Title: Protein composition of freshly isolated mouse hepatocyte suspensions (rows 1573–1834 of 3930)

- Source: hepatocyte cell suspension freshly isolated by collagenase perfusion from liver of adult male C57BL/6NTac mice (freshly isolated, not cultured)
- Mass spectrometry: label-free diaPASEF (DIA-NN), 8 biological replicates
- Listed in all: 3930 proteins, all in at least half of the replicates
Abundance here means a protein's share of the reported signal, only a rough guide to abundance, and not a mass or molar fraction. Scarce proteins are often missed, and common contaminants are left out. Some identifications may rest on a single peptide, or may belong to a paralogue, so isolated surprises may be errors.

gene	description	abundance (ppm)	seen in
Aldh16a1	Aldehyde dehydrogenase family 16 member A1	64	7/8
Hscb	Iron-sulfur cluster co-chaperone protein HscB	64	8/8
C2cd2l	Phospholipid transfer protein C2CD2L	64	8/8
Cetn2	Centrin-2	64	8/8
Polr2d	DNA-directed RNA polymerase II subunit RPB4	64	8/8
Appl1	DCC-interacting protein 13-alpha	64	8/8
Vma22	Vacuolar ATPase assembly protein VMA22	64	8/8
Atp5if1	ATPase inhibitor, mitochondrial	64	8/8
Ndufv1	NADH dehydrogenase [ubiquinone] flavoprotein 1, mitochondrial	64	8/8
Mrpl53	Large ribosomal subunit protein mL53	64	8/8
Pou2f1	POU domain, class 2, transcription factor 1	64	8/8
Ccdc51	Mitochondrial potassium channel	63	8/8
Hnrnpc	Heterogeneous nuclear ribonucleoproteins C1/C2	63	8/8
Szrd1	SUZ RNA-binding domain-containing	63	8/8
Pdcd10	Programmed cell death protein 10	63	7/8
Lrpprc	Leucine-rich PPR motif-containing protein, mitochondrial	63	8/8
Psma7	Proteasome subunit alpha type-7	63	8/8
Mpdu1	Mannose-P-dolichol utilization defect 1 protein	63	8/8
Rack1	Small ribosomal subunit protein RACK1	63	8/8
Mpc2	Mitochondrial pyruvate carrier 2	63	8/8
Pdcl3	Phosducin-like protein 3	63	8/8
Scrib	Protein scribble homolog	63	8/8
Ocln	Occludin	63	8/8
Dpyd	Dihydropyrimidine dehydrogenase [NADP(+)]	63	8/8
Mtfr1	Mitochondrial fission regulator 1	63	8/8
Dnajc17	DnaJ homolog subfamily C member 17	63	8/8
Kyat1	Kynurenine--oxoglutarate transaminase 1	62	8/8
Hax1	HCLS1-associated protein X-1	62	8/8
Srrt	Serrate RNA effector molecule homolog	62	8/8
Gcat	2-amino-3-ketobutyrate coenzyme A ligase, mitochondrial	62	8/8
Ncald	Neurocalcin-delta	62	8/8
Upb1	Beta-ureidopropionase	62	8/8
Bri3bp	BRI3-binding protein	62	8/8
Guk1	Guanylate kinase	62	8/8
Sf3a1	Splicing factor 3A subunit 1	62	8/8
Ndufa13	NADH dehydrogenase [ubiquinone] 1 alpha subcomplex subunit 13	62	8/8
Gmfg	Glia maturation factor gamma	62	8/8
Tox4	TOX high mobility group box family member 4	62	8/8
Cyp4a12a	Cytochrome P450 4A12A	62	8/8
Cdc37l1	Hsp90 co-chaperone Cdc37-like 1	62	8/8
Rps13	Small ribosomal subunit protein uS15	62	8/8
Serpina1e	Alpha-1-antitrypsin 1-5	62	8/8
Dlgap4	Disks large-associated protein 4	62	8/8
Ppp1r11	E3 ubiquitin-protein ligase PPP1R11	61	8/8
Gclm	Glutamate--cysteine ligase regulatory subunit	61	8/8
Tacc1	Transforming acidic coiled-coil-containing protein 1	61	8/8
Nup214	Nuclear pore complex protein Nup214	61	8/8
Cd163	Scavenger receptor cysteine-rich type 1 protein M130	61	8/8
Tjp2	Tight junction protein 2	61	8/8
Tgm2	Protein-glutamine gamma-glutamyltransferase 2	61	8/8
Numb	Protein numb homolog	61	8/8
Dhrs1	Dehydrogenase/reductase SDR family member 1	61	8/8
Ces1c/Ces1/Ces1d	Carboxylesterase 1C	61	8/8
Q3TQI7	Splicing factor C9orf78 homolog	61	8/8
Gosr2	Golgi SNAP receptor complex member 2	60	8/8
Wtap	Pre-mRNA-splicing regulator WTAP	60	8/8
Cryz	Quinone oxidoreductase	60	8/8
Ppie	Peptidyl-prolyl cis-trans isomerase E	60	8/8
Arsa	Arylsulfatase A	60	8/8
Hdhd3	Haloacid dehalogenase-like hydrolase domain-containing protein 3	60	8/8
Ppp1r9b	Neurabin-2	60	8/8
Amfr	E3 ubiquitin-protein ligase AMFR	60	8/8
Api5	Apoptosis inhibitor 5	60	8/8
Nectin3	Nectin-3	60	8/8
Rbm10	RNA-binding protein 10	60	8/8
Amdhd1	Probable imidazolonepropionase	60	8/8
Poldip3	Polymerase delta-interacting protein 3	60	8/8
Sptbn1	Spectrin beta chain, non-erythrocytic 1	60	8/8
Wbp11	WW domain-binding protein 11	60	8/8
Pdzd11	PDZ domain-containing protein 11	59	8/8
Dnajb6/Dnajb2	DnaJ homolog subfamily B member 6	59	7/8
Acadsb	Short/branched chain specific acyl-CoA dehydrogenase, mitochondrial	59	8/8
Glg1	Golgi apparatus protein 1	59	8/8
Cand1	Cullin-associated NEDD8-dissociated protein 1	59	8/8
Dlg1	Disks large homolog 1	59	8/8
Asrgl1	Isoaspartyl peptidase/L-asparaginase	59	8/8
Uri1	Unconventional prefoldin RPB5 interactor	59	8/8
Shc1	SHC-transforming protein 1	59	8/8
Acp2	Lysosomal acid phosphatase	59	8/8
Chmp6	Charged multivesicular body protein 6	59	8/8
Mid1ip1	Mid1-interacting protein 1	59	8/8
Clic4	Chloride intracellular channel protein 4	59	8/8
Rpl14	Large ribosomal subunit protein eL14	59	8/8
Cwc27	Spliceosome-associated protein CWC27 homolog	59	8/8
Eif2s1	Eukaryotic translation initiation factor 2 subunit 1	59	8/8
Tnrc6b	Trinucleotide repeat-containing gene 6B protein	59	8/8
Tsr2	Pre-rRNA-processing protein TSR2 homolog	59	8/8
Sephs1	Selenide, water dikinase 1	59	8/8
Nudt9	ADP-ribose pyrophosphatase, mitochondrial	58	8/8
F2	Prothrombin	58	8/8
Immt	MICOS complex subunit Mic60	58	8/8
Plin5	Perilipin-5	58	8/8
Ddah2	Putative hydrolase DDAH2	58	8/8
Rbp1	Retinol-binding protein 1	58	8/8
Cyp2c54	Cytochrome P450 2C54	58	8/8
Stub1	E3 ubiquitin-protein ligase CHIP	58	8/8
Uba1	Ubiquitin-like modifier-activating enzyme 1	58	8/8
Cct2	T-complex protein 1 subunit beta	58	8/8
Cd68	Macrosialin	58	8/8
Spta1/Sptan1	Spectrin alpha chain, erythrocytic 1	58	6/8
Znf638	Zinc finger protein 638	58	8/8
Thbs1	Thrombospondin-1	57	8/8
Srm	Spermidine synthase	57	8/8
Bag6	Large proline-rich protein BAG6	57	8/8
Serpinf2	Alpha-2-antiplasmin	57	8/8
Mtrfr	Mitochondrial translation release factor in rescue	57	8/8
Arpc3	Actin-related protein 2/3 complex subunit 3	57	8/8
Nxf1	Nuclear RNA export factor 1	57	8/8
Iigp1	Interferon-inducible GTPase 1	57	8/8
Mogs	Mannosyl-oligosaccharide glucosidase	57	8/8
Bpnt1	3'(2'),5'-bisphosphate nucleotidase 1	57	8/8
Uqcr10	Cytochrome b-c1 complex subunit 9	56	8/8
Cfap36	Cilia- and flagella-associated protein 36	56	8/8
Hook2	Protein Hook homolog 2	56	8/8
Pfdn1	Prefoldin subunit 1	56	8/8
Ndufaf4	NADH dehydrogenase [ubiquinone] 1 alpha subcomplex assembly factor 4	56	8/8
Ugt3a2	UDP-glucuronosyltransferase 3A2	56	8/8
Chchd7	Coiled-coil-helix-coiled-coil-helix domain-containing protein 7	56	8/8
Smap	Small acidic protein	56	8/8
Dcxr	L-xylulose reductase	56	8/8
Copb2	Coatomer subunit beta'	56	8/8
Rpl8	Large ribosomal subunit protein uL2	56	8/8
Rab14	Ras-related protein Rab-14	56	8/8
Fkbp15	FK506-binding protein 15	56	8/8
Atg5	Autophagy protein 5	55	8/8
Acad10	Acyl-CoA dehydrogenase family member 10	55	8/8
Txnrd1	Thioredoxin reductase 1, cytoplasmic	55	8/8
Gclc	Glutamate--cysteine ligase catalytic subunit	55	8/8
A1cf	APOBEC1 complementation factor	55	8/8
Pnkd	Probable thioesterase PNKD	55	8/8
Lsm7	U6 snRNA-associated Sm-like protein LSm7	55	8/8
Stx2	Syntaxin-2	55	8/8
Nrbf2	Nuclear receptor-binding factor 2	55	8/8
Prkar1a	cAMP-dependent protein kinase type I-alpha regulatory subunit	55	8/8
Pex3	Peroxisomal biogenesis factor 3	55	8/8
Rnf20	E3 ubiquitin-protein ligase BRE1A	55	8/8
Podxl	Podocalyxin	55	8/8
Rpl27a	Large ribosomal subunit protein uL15	55	8/8
Smim14	Small integral membrane protein 14	55	8/8
Med8	Mediator of RNA polymerase II transcription subunit 8	55	8/8
Mrtfb	Myocardin-related transcription factor B	55	8/8
Snx5	Sorting nexin-5	55	8/8
Psmb3	Proteasome subunit beta type-3	55	8/8
Gk	Glycerol kinase	54	8/8
Borcs7	BLOC-1-related complex subunit 7	54	8/8
Klc1/Klc2/Klc4	Kinesin light chain 1	54	8/8
Gng10	Guanine nucleotide-binding protein G(I)/G(S)/G(O) subunit gamma-10	54	8/8
Akr1d1	Aldo-keto reductase family 1 member D1	54	8/8
Mrps18b	Small ribosomal subunit protein mS40	54	8/8
Akap9	A-kinase anchor protein 9	54	8/8
Cct6a	T-complex protein 1 subunit zeta	54	8/8
Ctsf	Cathepsin F	54	8/8
Reps2	RalBP1-associated Eps domain-containing protein 2	54	8/8
Dnajc9	DnaJ homolog subfamily C member 9	54	8/8
Ankrd49	Ankyrin repeat domain-containing protein 49	54	8/8
Dnajc2	DnaJ homolog subfamily C member 2	54	8/8
Polr2i	DNA-directed RNA polymerase II subunit RPB9	54	8/8
Ehd3	EH domain-containing protein 3	54	8/8
Chchd1	Small ribosomal subunit protein mS37	53	8/8
Dph3	Diphthamide biosynthesis protein 3	53	8/8
Isg15	Ubiquitin-like protein ISG15	53	8/8
Acot1/Acot4	Acyl-coenzyme A thioesterase 1	53	8/8
Sfxn1	Sideroflexin-1	53	8/8
Ensa	Alpha-endosulfine	53	8/8
Lypla2	Acyl-protein thioesterase 2	53	8/8
Llph	Protein LLP homolog	53	8/8
Acacb	Acetyl-CoA carboxylase 2	53	8/8
Pdia5	Protein disulfide-isomerase A5	53	8/8
Capzb	F-actin-capping protein subunit beta	53	8/8
Pak2	Serine/threonine-protein kinase PAK 2	53	8/8
Knop1	Lysine-rich nucleolar protein 1	53	8/8
Ube2h	Ubiquitin-conjugating enzyme E2 H	53	8/8
Reps1	RalBP1-associated Eps domain-containing protein 1	53	8/8
Prodh	Proline dehydrogenase 1, mitochondrial	52	8/8
Akap12	A-kinase anchor protein 12	52	8/8
Ndufb11	NADH dehydrogenase [ubiquinone] 1 beta subcomplex subunit 11, mitochondrial	52	8/8
Rai14	Ankycorbin	52	8/8
Man2b2	Epididymis-specific alpha-mannosidase	52	8/8
Surf6	Surfeit locus protein 6	52	8/8
Rps24	Small ribosomal subunit protein eS24	52	8/8
Med10	Mediator of RNA polymerase II transcription subunit 10	52	8/8
Aars1	Alanine--tRNA ligase, cytoplasmic	52	8/8
Pi4ka	Phosphatidylinositol 4-kinase alpha	52	5/8
Gcc1	GRIP and coiled-coil domain-containing protein 1	52	8/8
Keg1	Glycine N-acyltransferase-like protein Keg1	52	8/8
Ghitm	Growth hormone-inducible transmembrane protein	52	8/8
Dnaja2	DnaJ homolog subfamily A member 2	52	8/8
Sf3b1	Splicing factor 3B subunit 1	52	8/8
Sqstm1	Sequestosome-1	52	8/8
Vps26b	Vacuolar protein sorting-associated protein 26B	52	7/8
Ramac	RNA guanine-N7 methyltransferase activating subunit	52	8/8
Acad11	Acyl-CoA dehydrogenase family member 11	52	8/8
Rbpms2/Rbpms	RNA-binding protein with multiple splicing 2	52	8/8
Rnf114	E3 ubiquitin-protein ligase RNF114	51	8/8
Ptk2	Focal adhesion kinase 1	51	8/8
Slco1a6/Slco1a4	Solute carrier organic anion transporter family member 1A6	51	8/8
Tacc2	Transforming acidic coiled-coil-containing protein 2	51	8/8
Ccdc90b	Coiled-coil domain-containing protein 90B, mitochondrial	51	8/8
Cdc42	Cell division control protein 42 homolog	51	8/8
Stt3a	Dolichyl-diphosphooligosaccharide--protein glycosyltransferase subunit STT3A	51	8/8
Tmbim6	Bax inhibitor 1	51	8/8
Pcyt2	Ethanolamine-phosphate cytidylyltransferase	51	8/8
Plac8	Placenta-specific gene 8 protein	51	8/8
Acsm3	Acyl-coenzyme A synthetase ACSM3, mitochondrial	51	8/8
Mrpl57	Large ribosomal subunit protein mL63	51	8/8
Vasp	Vasodilator-stimulated phosphoprotein	51	8/8
Pja1	E3 ubiquitin-protein ligase Praja-1	51	8/8
Ndufs2	NADH dehydrogenase [ubiquinone] iron-sulfur protein 2, mitochondrial	51	8/8
Gtf2f2	General transcription factor IIF subunit 2	51	8/8
Gltpd2	Glycolipid transfer protein domain-containing protein 2	51	8/8
Tmx1	Thioredoxin-related transmembrane protein 1	51	8/8
Mbd2	Methyl-CpG-binding domain protein 2	50	8/8
Pals2	Protein PALS2	50	8/8
Ppp6r1	Serine/threonine-protein phosphatase 6 regulatory subunit 1	50	8/8
Basp1	Brain acid soluble protein 1	50	8/8
Actr2	Actin-related protein 2	50	8/8
Ltv1	Protein LTV1 homolog	50	8/8
Syf2	Pre-mRNA-splicing factor SYF2	50	8/8
Nadk2	NAD kinase 2, mitochondrial	50	8/8
Mrpl34	Large ribosomal subunit protein bL34m	50	8/8
Tmx4	Thioredoxin-related transmembrane protein 4	50	8/8
Srp19	Signal recognition particle 19 kDa protein	50	8/8
Abi1	Abl interactor 1	50	8/8
Znf207	BUB3-interacting and GLEBS motif-containing protein ZNF207	50	8/8
Gstt2	Glutathione S-transferase theta-2	50	8/8
Akap13	A-kinase anchor protein 13	50	8/8
Ctsc	Dipeptidyl peptidase 1	50	8/8
Akap1	A-kinase anchor protein 1, mitochondrial	50	8/8
Cdc37	Hsp90 co-chaperone Cdc37	50	8/8
Swi5	DNA repair protein SWI5 homolog	50	8/8
Atrx	Transcriptional regulator ATRX	50	8/8
Prox1	Prospero homeobox protein 1	49	8/8
Phax	Phosphorylated adapter RNA export protein	49	8/8
Lztfl1	Leucine zipper transcription factor-like protein 1	49	8/8
Luzp1	Leucine zipper protein 1	49	8/8
Stmp1	Short transmembrane mitochondrial protein 1	49	8/8
Pdcl	Phosducin-like protein	49	8/8
Snx15	Sorting nexin-15	49	8/8
Zfand2b	AN1-type zinc finger protein 2B	49	8/8
Ces1e/Ces1f	Carboxylesterase 1E	49	8/8
Pik3ap1	Phosphoinositide 3-kinase adapter protein 1	49	8/8
Ppif	Peptidyl-prolyl cis-trans isomerase F, mitochondrial	49	8/8
Gstm7	Glutathione S-transferase Mu 7	49	8/8
Ndufa9	NADH dehydrogenase [ubiquinone] 1 alpha subcomplex subunit 9, mitochondrial	49	8/8
Emc10	ER membrane protein complex subunit 10	49	8/8
Hamp2	Hepcidin-2	48	8/8
Col18a1	Collagen alpha-1(XVIII) chain	48	8/8
Spcs3	Signal peptidase complex subunit 3	48	8/8
Aatf	Protein AATF	48	8/8
Bola2	BolA-like protein 2	48	8/8
Ssr4	Translocon-associated protein subunit delta	48	8/8
Nubp1	Cytosolic Fe-S cluster assembly factor NUBP1	48	8/8
Ganab	Neutral alpha-glucosidase AB	48	8/8
Sash1	SAM and SH3 domain-containing protein 1	48	8/8
Ppfibp2	Liprin-beta-2	48	8/8
Sult2a2/Sult2a1	Sulfotransferase 2A2	48	8/8
Nudt8	Mitochondrial coenzyme A diphosphatase NUDT8	48	8/8
Ddx1	ATP-dependent RNA helicase DDX1	48	8/8
Naprt	Nicotinate phosphoribosyltransferase	48	8/8
Gosr1	Golgi SNAP receptor complex member 1	48	8/8
Sp100	Nuclear autoantigen Sp-100	48	8/8
Shroom1	Protein Shroom1	48	8/8